## Arabidopsis thaliana TIM23-2 Mitochondrial import inner membrane translocase subunit TIM23-2 [Q38820]

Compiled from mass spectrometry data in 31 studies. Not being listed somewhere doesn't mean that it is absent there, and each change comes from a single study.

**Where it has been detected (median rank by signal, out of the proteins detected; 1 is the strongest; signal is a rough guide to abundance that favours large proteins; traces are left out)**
- embryo; rank 990 of 1900 (1 study)
- cultured cells; rank 1600 of 4700 (2 studies, 660 to 2500)
- cell suspension culture; rank 1900 of 4800 (1 study)
- root; rank 2300 of 6600 (5 studies, 2300 to 3400)
- shoot; rank 2300 of 6100 (2 studies, 2200 to 2400)
- rosette; rank 2100 of 4600 (2 studies, 2000 to 2300)
- seedling; rank 2300 of 5000 (8 studies, middle half 1900 to 2800)
- whole plant; rank 2900 of 4600 (5 studies, 1500 to 3000)
- seed; rank 4200 of 7800 (1 study)

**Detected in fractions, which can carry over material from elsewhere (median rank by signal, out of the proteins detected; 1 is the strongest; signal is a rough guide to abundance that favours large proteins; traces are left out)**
- root, plasma membrane; rank 740 of 4800 (1 study)

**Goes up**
- phosphate vs phosphate-starved — Arabidopsis thaliana suspension cell cultures — 2.5× (n=4)
- phosphite vs phosphate-starved — Arabidopsis thaliana suspension cell cultures — 1.7× (n=4)
- 48 h phosphate resupply vs continued phosphate starvation — shoots of Arabidopsis thaliana seedlings — 2× (n=4)

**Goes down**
- Cvi-0 vs Col-0, imbibed seeds, monosomal fraction — seeds of Arabidopsis thaliana accession Cvi-0 vs seeds of Arabidopsis thaliana accession Col-0 — 4.8× (n=3)
- cycloheximide (24 h) vs no cycloheximide (24 h), wild type — 15-day-old Arabidopsis thaliana Col-0 seedlings grown on MS agar with 1% sucrose — 3× (n=5)
- carbon starvation vs control with carbon — Arabidopsis thaliana Col-0 plants — 3× (n=4)
- carbon starvation vs control with carbon, in atg5 knockout — Arabidopsis thaliana plants — 6.6× (n=4)
- nitrogen starvation vs control with nitrogen, in atg5 knockout — Arabidopsis thaliana plants — 1.5× (n=4)
- carbon starvation vs control with carbon, in atg7 knockout — Arabidopsis thaliana plants — 3.5× (n=4); this study has 2 more such comparisons

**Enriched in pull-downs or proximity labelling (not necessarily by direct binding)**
- IMTACT affinity-purified vs crude mitochondrial fraction, flower buds — mitochondria from flower buds of Arabidopsis thaliana expressing the IMTACT construct — quantified only in IMTACT bud (n=4)
- YFP-PAD4 pull-down vs YFP alone — GFP-trap pull-downs from rosette leaves of Arabidopsis thaliana 6 h after Pf0-1 avrRps4 infiltration — 2.5× (n=4)
- MTF BirA mitochondrial pull-down vs wild-type control pull-down — streptavidin pull-downs of mitochondria from Arabidopsis thaliana root cell cultures — 2.2× (n=3)
- mRACE pull-down of MTF-labelled mitochondria vs wild-type negative control, root cultures — mRACE affinity purifications from Arabidopsis thaliana root cultures — 2.4× (n=3)